Title: Proteins near TurboID-tagged IFNAR1 in human MRC-5/hTERT fibroblasts after 20 min of IFN-α2

Lung fibroblasts immortalised with hTERT stably expressed the type I interferon receptor chain IFNAR1 fused to the proximity-labelling enzyme TurboID. Cells were treated with IFN-α2 for 20 min, with biotin present during the last 15 min, and biotin-tagged proteins were pulled down with streptavidin. A plasma-membrane-anchored Lyn11-GFP-TurboID line, treated the same way, serves as the background control.

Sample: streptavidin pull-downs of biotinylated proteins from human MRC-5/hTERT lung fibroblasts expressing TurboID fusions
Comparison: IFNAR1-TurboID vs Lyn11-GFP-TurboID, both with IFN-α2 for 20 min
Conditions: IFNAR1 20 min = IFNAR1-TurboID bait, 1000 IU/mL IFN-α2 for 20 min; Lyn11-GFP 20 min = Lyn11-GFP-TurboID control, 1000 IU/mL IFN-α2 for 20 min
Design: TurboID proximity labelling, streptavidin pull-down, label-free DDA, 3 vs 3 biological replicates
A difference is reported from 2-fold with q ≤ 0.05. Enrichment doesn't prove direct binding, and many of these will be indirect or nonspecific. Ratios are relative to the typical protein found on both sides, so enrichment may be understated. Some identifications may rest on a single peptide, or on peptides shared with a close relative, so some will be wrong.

Of 784 proteins compared, 268 were enriched.

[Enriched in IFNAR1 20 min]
P4HB (Protein disulfide-isomerase) [150-fold]
SEC16A (Protein transport protein Sec16A) [81-fold]
TRIP11 (Thyroid receptor-interacting protein 11) [65-fold]
THBS1 (Thrombospondin-1) [48-fold]
SRPRB (Signal recognition particle receptor subunit beta) [46-fold]
LBR (Delta(14)-sterol reductase LBR) [43-fold]
CLTC (Clathrin heavy chain 1) [39-fold]
SRP72 (Signal recognition particle subunit SRP72) [39-fold]
SEC22B (Vesicle-trafficking protein SEC22b) [38-fold]
GOLGA3 (Golgin subfamily A member 3) [36-fold]
TMF1 (TATA element modulatory factor) [32-fold]
SEC24B (Protein transport protein Sec24B) [32-fold]
FKBP15 (FK506-binding protein 15) [27-fold]
SEC23A (Protein transport protein Sec23A) [26-fold]
APPL2 (DCC-interacting protein 13-beta) [24-fold]
FLOT2 (Flotillin-2) [24-fold]
MBOAT7 (Membrane-bound acylglycerophosphatidylinositol O-acyltransferase MBOAT7) [23-fold]
APPL1 (DCC-interacting protein 13-alpha) [20-fold]
BET1L (BET1-like protein) [19-fold]
WASHC4 (WASH complex subunit 4) [17-fold]
RPL14 (Large ribosomal subunit protein eL14) [15-fold]
CLIC4 (Chloride intracellular channel protein 4) [14-fold]
RNF121 (E3 ubiquitin ligase RNF121) [14-fold]
RAB11FIP1 (Rab11 family-interacting protein 1) [13-fold]
WASHC5 (WASH complex subunit 5) [13-fold]
FSCN1 (Fascin) [13-fold]
TUFM (Elongation factor Tu, mitochondrial) [13-fold]
H2AC11 (Histone H2A type 1) [13-fold]
ITSN2 (Intersectin-2) [12-fold]
GULP1 (PTB domain-containing engulfment adapter protein 1) [12-fold]
SLC1A1 (Excitatory amino acid transporter 3) [12-fold]
RPL32 (Large ribosomal subunit protein eL32) [12-fold]
KPNB1 (Importin subunit beta-1) [11-fold]
ATP7A (Copper-transporting ATPase 1) [11-fold]
COL3A1 (Collagen alpha-1(III) chain) [11-fold]
KIF5B (Kinesin-1 heavy chain) [11-fold]
VPS13C (Intermembrane lipid transfer protein VPS13C) [10-fold]
PFN1 (Profilin-1) [10-fold]
HSP90AB1 (Heat shock protein HSP 90-beta) [10-fold]
AGFG1 (Arf-GAP domain and FG repeat-containing protein 1) [10-fold]
ALDH18A1 (Delta-1-pyrroline-5-carboxylate synthase) [10-fold]
RPL23A (Large ribosomal subunit protein uL23) [9.5-fold]
INPP5F (Phosphatidylinositide phosphatase SAC2) [9.4-fold]
BLTP3B (Bridge-like lipid transfer protein family member 3B) [9.4-fold]
AFTPH (Aftiphilin) [8.8-fold]
PLEC (Plectin) [8.8-fold]
VAPA (Vesicle-associated membrane protein-associated protein A) [8.7-fold]
THSD4 (Thrombospondin type-1 domain-containing protein 4) [8.6-fold]
RALGAPB (Ral GTPase-activating protein subunit beta) [8.5-fold]
RPS16 (Small ribosomal subunit protein uS9) [8.5-fold]
STIM1 (Stromal interaction molecule 1) [8.4-fold]
RAP1B (Ras-related protein Rap-1b) [8.2-fold]
CNN3 (Calponin-3) [7.9-fold]
GOPC (Golgi-associated PDZ and coiled-coil motif-containing protein) [7.8-fold]
COL1A1 (Collagen alpha-1(I) chain) [7.7-fold]
RPS26 (Small ribosomal subunit protein eS26) [7.7-fold]
GOLGA4 (Golgin subfamily A member 4) [7.6-fold]
H3C1 (Histone H3.1) [7.5-fold]
RTN4 (Reticulon-4) [7.4-fold]
SRP54 (Signal recognition particle subunit SRP54) [7.1-fold]
PDHA1 (Pyruvate dehydrogenase E1 component subunit alpha, somatic form, mitochondrial) [7.1-fold]
ANXA6 (Annexin A6) [7-fold]
RPL39 (Large ribosomal subunit protein eL39) [6.9-fold]
HP1BP3 (Heterochromatin protein 1-binding protein 3) [6.8-fold]
EEF1G (Elongation factor 1-gamma) [6.7-fold]
TGM2 (Protein-glutamine gamma-glutamyltransferase 2) [6.6-fold]
RAB11FIP5 (Rab11 family-interacting protein 5) [6.5-fold]
LMNA (Prelamin-A/C) [6.4-fold]
PPIA (Peptidyl-prolyl cis-trans isomerase A) [6.4-fold]
FAU (Ubiquitin-like FUBI-ribosomal protein eS30 fusion protein) [6.4-fold]
DNAJC13 (DnaJ homolog subfamily C member 13) [6.3-fold]
WASHC2A (WASH complex subunit 2A) [6.3-fold]
COL1A2 (Collagen alpha-2(I) chain) [6.3-fold]
CKAP4 (Cytoskeleton-associated protein 4) [6.2-fold]
ENO1 (Alpha-enolase) [6.1-fold]
NUP214 (Nuclear pore complex protein Nup214) [6-fold]
ACACA (Acetyl-CoA carboxylase 1) [5.9-fold]
PICALM (Phosphatidylinositol-binding clathrin assembly protein) [5.8-fold]
RPL27A (Large ribosomal subunit protein uL15) [5.7-fold]
GNL3 (Guanine nucleotide-binding protein-like 3) [5.5-fold]
H4C1 (Histone H4) [5.5-fold]
NES (Nestin) [5.5-fold]
ARHGAP1 (Rho GTPase-activating protein 1) [5.4-fold]
H2BC14 (Histone H2B type 1-M) [5.3-fold]
HSPB1 (Heat shock protein beta-1) [5.1-fold]
CORO1B (Coronin-1B) [5-fold]
RPL24 (Large ribosomal subunit protein eL24) [5-fold]
GAPDH (Glyceraldehyde-3-phosphate dehydrogenase) [5-fold]
IGFBP5 (Insulin-like growth factor-binding protein 5) [4.8-fold]
HSPA8 (Heat shock cognate 71 kDa protein) [4.8-fold]
RRAS2 (Ras-related protein R-Ras2) [4.8-fold]
RPL29 (Large ribosomal subunit protein eL29) [4.7-fold]
EPN2 (Epsin-2) [4.6-fold]
RPL26 (Large ribosomal subunit protein uL24) [4.3-fold]
COPB1 (Coatomer subunit beta) [4.2-fold]
PRDX2 (Peroxiredoxin-2) [4.2-fold]
TPD52L2 (Tumor protein D54) [4.1-fold]
RPS8 (Small ribosomal subunit protein eS8) [3.9-fold]
CTDSP2 (Carboxy-terminal domain RNA polymerase II polypeptide A small phosphatase 2) [3.9-fold]
ZFYVE9 (Zinc finger FYVE domain-containing protein 9) [3.9-fold]
B2M (Beta-2-microglobulin) [3.9-fold]
CFL1 (Cofilin-1) [3.8-fold]
LRIG3 (Leucine-rich repeats and immunoglobulin-like domains protein 3) [3.8-fold]
XPR1 (Solute carrier family 53 member 1) [3.6-fold]
EMILIN1 (EMILIN-1) [3.6-fold]
FN1 (Fibronectin) [3.6-fold]
YWHAZ (14-3-3 protein zeta/delta) [3.6-fold]
HSPG2 (Basement membrane-specific heparan sulfate proteoglycan core protein) [3.5-fold]
SNX1 (Sorting nexin-1) [3.5-fold]
COPA (Coatomer subunit alpha) [3.5-fold]
MYO6 (Unconventional myosin-VI) [3.5-fold]
RPS24 (Small ribosomal subunit protein eS24) [3.4-fold]
COPG1 (Coatomer subunit gamma-1) [3.4-fold]
ACTG1 (Actin, cytoplasmic 2) [3.2-fold]
RPS4X (Small ribosomal subunit protein eS4, X isoform) [3-fold]
SCAMP1 (Secretory carrier-associated membrane protein 1) [3-fold]
LGALS1 (Galectin-1) [3-fold]
ZFYVE16 (Zinc finger FYVE domain-containing protein 16) [3-fold]
AHNAK2 (Protein AHNAK2) [2.9-fold]
VIM (Vimentin) [2.8-fold]
IGF2R (Cation-independent mannose-6-phosphate receptor) [2.8-fold]
RPL8 (Large ribosomal subunit protein uL2) [2.7-fold]
RPL17 (Large ribosomal subunit protein uL22) [2.7-fold]
RPL18A (Large ribosomal subunit protein eL20) [2.6-fold]
TBC1D5 (TBC1 domain family member 5) [2.5-fold]
SYTL4 (Synaptotagmin-like protein 4) [2.5-fold]
ITSN1 (Intersectin-1) [2.5-fold]
CLINT1 (Clathrin interactor 1) [2.5-fold]
RPL18 (Large ribosomal subunit protein eL18) [2.5-fold]
SYNRG (Synergin gamma) [2.5-fold]
EPS15L1 (Epidermal growth factor receptor substrate 15-like 1) [2.5-fold]
MYADM (Myeloid-associated differentiation marker) [2.4-fold]
AP2B1 (AP-2 complex subunit beta) [2.4-fold]
AP3D1 (AP-3 complex subunit delta-1) [2.4-fold]
RAB1A (Ras-related protein Rab-1A) [2.4-fold]
DYNC1H1 (Cytoplasmic dynein 1 heavy chain 1) [2.4-fold]
ASCC3 (Activating signal cointegrator 1 complex subunit 3) [2.3-fold]
ATP5F1A (ATP synthase F(1) complex subunit alpha, mitochondrial) [2.3-fold]
EPN1 (Epsin-1) [2.3-fold]
HNRNPH1 (Heterogeneous nuclear ribonucleoprotein H) [2.3-fold]
ACTN1 (Alpha-actinin-1) [2.3-fold]
EPS15 (Epidermal growth factor receptor substrate 15) [2.2-fold]
RAB3B (Ras-related protein Rab-3B) [2.2-fold]
RPL22 (Large ribosomal subunit protein eL22) [2.1-fold]
RPL7 (Large ribosomal subunit protein uL30) [2.1-fold]
TUBB (Tubulin beta chain) [2.1-fold]
TUBB6 (Tubulin beta-6 chain) [2.1-fold]
AP2A1 (AP-2 complex subunit alpha-1) [2.1-fold]
PRDX1 (Peroxiredoxin-1) [2.1-fold]
PRDX6 (Peroxiredoxin-6) [2.1-fold]
TUBA1B (Tubulin alpha-1B chain) [2-fold]
STOM (Stomatin) [2-fold]
EEF1A1 (Elongation factor 1-alpha 1) [2-fold]

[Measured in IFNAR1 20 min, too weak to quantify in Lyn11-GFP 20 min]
IFNAR1 (Interferon alpha/beta receptor 1) [3/3 replicates]
UGGT1 (UDP-glucose:glycoprotein glucosyltransferase 1) [3/3 replicates]
RRBP1 (Ribosome-binding protein 1) [3/3 replicates]
ARFGEF1 (Brefeldin A-inhibited guanine nucleotide-exchange protein 1) [3/3 replicates]
RENBP (N-acylglucosamine 2-epimerase) [3/3 replicates]
USO1 (General vesicular transport factor p115) [3/3 replicates]
SRPRA (Signal recognition particle receptor subunit alpha) [3/3 replicates]
ERLIN2 (Erlin-2) [3/3 replicates]
ERO1A (ERO1-like protein alpha) [3/3 replicates]
PRDX4 (Peroxiredoxin-4) [3/3 replicates]
MIA3 (Transport and Golgi organization protein 1 homolog) [3/3 replicates]
MTDH (Protein LYRIC) [3/3 replicates]
TMTC3 (Protein O-mannosyl-transferase TMTC3) [3/3 replicates]
BCAP31 (B-cell receptor-associated protein 31) [3/3 replicates]
GANAB (Neutral alpha-glucosidase AB) [3/3 replicates]
KTN1 (Kinectin) [3/3 replicates]
HSP90B1 (Endoplasmin) [3/3 replicates]
TMPO (Lamina-associated polypeptide 2, isoforms beta/gamma) [3/3 replicates]
PIGO (GPI ethanolamine phosphate transferase 3, catalytic subunit) [3/3 replicates]
STAM2 (Signal transducing adapter molecule 2) [3/3 replicates]
GOLGA5 (Golgin subfamily A member 5) [3/3 replicates]
RABL6 (Rab-like protein 6) [3/3 replicates]
LMAN2L (VIP36-like protein) [3/3 replicates]
UGGT2 (UDP-glucose:glycoprotein glucosyltransferase 2) [3/3 replicates]
GOLGB1 (Golgin subfamily B member 1) [3/3 replicates]
VPS8 (Vacuolar protein sorting-associated protein 8 homolog) [3/3 replicates]
TRIM4 (E3 ubiquitin-protein ligase TRIM4) [3/3 replicates]
SCFD1 (Sec1 family domain-containing protein 1) [3/3 replicates]
PDXDC1 (Pyridoxal-dependent decarboxylase domain-containing protein 1) [3/3 replicates]
STBD1 (Starch-binding domain-containing protein 1) [3/3 replicates]
ERLEC1 (Endoplasmic reticulum lectin 1) [3/3 replicates]
P3H2 (Prolyl 3-hydroxylase 2) [3/3 replicates]
ANXA5 (Annexin A5) [3/3 replicates]
SEC23IP (SEC23-interacting protein) [3/3 replicates]
COL4A2 (Collagen alpha-2(IV) chain) [3/3 replicates]
GNB2 (Guanine nucleotide-binding protein G(I)/G(S)/G(T) subunit beta-2) [3/3 replicates]
AP4B1 (AP-4 complex subunit beta-1) [3/3 replicates]
SQSTM1 (Sequestosome-1) [3/3 replicates]
WDR1 (WD repeat-containing protein 1) [3/3 replicates]
PTPN1 (Tyrosine-protein phosphatase non-receptor type 1) [3/3 replicates]
CISD2 (CDGSH iron-sulfur domain-containing protein 2) [3/3 replicates]
SLC30A6 (Zinc transporter 6) [3/3 replicates]
RPL36 (Large ribosomal subunit protein eL36) [3/3 replicates]
RPL35 (Large ribosomal subunit protein uL29) [3/3 replicates]
H2BC17 (Histone H2B type 1-O) [3/3 replicates]
STX5 (Syntaxin-5) [3/3 replicates]
GALNT5 (Polypeptide N-acetylgalactosaminyltransferase 5) [3/3 replicates]
MIA2 (Melanoma inhibitory activity protein 2) [3/3 replicates]
CANX (Calnexin) [3/3 replicates]
ASPH (Aspartyl/asparaginyl beta-hydroxylase) [3/3 replicates]
SND1 (Staphylococcal nuclease domain-containing protein 1) [3/3 replicates]
RPLP0 (Large ribosomal subunit protein uL10) [3/3 replicates]
ERLIN1 (Erlin-1) [3/3 replicates]
IGF2BP3 (Insulin-like growth factor 2 mRNA-binding protein 3) [3/3 replicates]
CALR (Calreticulin) [3/3 replicates]
SMAP2 (Stromal membrane-associated protein 2) [3/3 replicates]
WFS1 (Wolframin) [3/3 replicates]
TACC1 (Transforming acidic coiled-coil-containing protein 1) [3/3 replicates]
USP8 (Ubiquitin carboxyl-terminal hydrolase 8) [3/3 replicates]
SYNE3 (Nesprin-3) [3/3 replicates]
RAB3GAP2 (Rab3 GTPase-activating protein non-catalytic subunit) [3/3 replicates]
CACNG6 (Voltage-dependent calcium channel gamma-6 subunit) [3/3 replicates]
CLCC1 (Chloride channel CLIC-like protein 1) [3/3 replicates]
COL18A1 (Collagen alpha-1(XVIII) chain) [3/3 replicates]
SUN1 (SUN domain-containing protein 1) [3/3 replicates]
VAPB (Vesicle-associated membrane protein-associated protein B/C) [3/3 replicates]
CLU (Clusterin) [3/3 replicates]
VPS45 (Vacuolar protein sorting-associated protein 45) [3/3 replicates]
SEL1L (Protein sel-1 homolog 1) [3/3 replicates]
IRAG1 (Inositol 1,4,5-triphosphate receptor associated 1) [3/3 replicates]
RPS25 (Small ribosomal subunit protein eS25) [3/3 replicates]
RPL12 (Large ribosomal subunit protein uL11) [3/3 replicates]
CEMIP (Cell migration-inducing and hyaluronan-binding protein) [3/3 replicates]
BICD1 (Protein bicaudal D homolog 1) [3/3 replicates]
EEF1D (Elongation factor 1-delta) [3/3 replicates]
CREB3L1 (Cyclic AMP-responsive element-binding protein 3-like protein 1) [3/3 replicates]
COL5A1 (Collagen alpha-1(V) chain) [3/3 replicates]
NQO1 (NAD(P)H dehydrogenase [quinone] 1) [3/3 replicates]
TFG (Protein TFG) [3/3 replicates]
STT3B (Dolichyl-diphosphooligosaccharide--protein glycosyltransferase subunit STT3B) [3/3 replicates]
CRIM1 (Cysteine-rich motor neuron 1 protein) [3/3 replicates]
RPL10A (Large ribosomal subunit protein uL1) [3/3 replicates]
LRP10 (Low-density lipoprotein receptor-related protein 10) [3/3 replicates]
ACBD3 (Golgi resident protein GCP60) [3/3 replicates]
PCYOX1 (Prenylcysteine oxidase 1) [3/3 replicates]
SEC11A (Signal peptidase complex catalytic subunit SEC11A) [3/3 replicates]
RPL36AL (Ribosomal protein eL42-like) [3/3 replicates]
TEX264 (Testis-expressed protein 264) [3/3 replicates]
GOLGA2 (Golgin subfamily A member 2) [3/3 replicates]
MOSPD2 (Motile sperm domain-containing protein 2) [3/3 replicates]
GSTP1 (Glutathione S-transferase P) [3/3 replicates]
SIL1 (Nucleotide exchange factor SIL1) [3/3 replicates]
ISG15 (Ubiquitin-like protein ISG15) [3/3 replicates]
CYB5A (Cytochrome b5) [3/3 replicates]
HOOK3 (Protein Hook homolog 3) [3/3 replicates]
MICAL2 ([F-actin]-monooxygenase MICAL2) [3/3 replicates]
EIF5A (Eukaryotic translation initiation factor 5A-1) [3/3 replicates]
RPL27 (Large ribosomal subunit protein eL27) [3/3 replicates]
SEC24A (Protein transport protein Sec24A) [3/3 replicates]
SLC35E1 (Solute carrier family 35 member E1) [3/3 replicates]
PGRMC2 (Membrane-associated progesterone receptor component 2) [3/3 replicates]
TXNDC5 (Thioredoxin domain-containing protein 5) [3/3 replicates]
EIF5B (Eukaryotic translation initiation factor 5B) [3/3 replicates]
HMGA2 (High mobility group protein HMGI-C) [3/3 replicates]
SEC31A (Protein transport protein Sec31A) [3/3 replicates]
PTPN23 (Tyrosine-protein phosphatase non-receptor type 23) [3/3 replicates]
STING1 (Stimulator of interferon genes protein) [3/3 replicates]
IDH2 (Isocitrate dehydrogenase [NADP], mitochondrial) [3/3 replicates]
VCP (Transitional endoplasmic reticulum ATPase) [3/3 replicates]
WDR13 (WD repeat-containing protein 13) [3/3 replicates]
EEA1 (Early endosome antigen 1) [3/3 replicates]
PBXIP1 (Pre-B-cell leukemia transcription factor-interacting protein 1) [3/3 replicates]
CUX1 (Homeobox protein cut-like 1) [3/3 replicates]
UBXN4 (UBX domain-containing protein 4) [3/3 replicates]
C19orf25 (UPF0449 protein C19orf25) [3/3 replicates]

ER and early secretory machinery dominates, including P4HB, SEC16A, SEC23A, SEC24B, SRP72 and several golgins (GOLGA3, TRIP11, TMF1). Clathrin heavy chain and the endosomal adaptors APPL1 and APPL2 point to receptor internalisation routes. Because the control sits only at the plasma membrane, proteins from internal membranes are favoured in this comparison.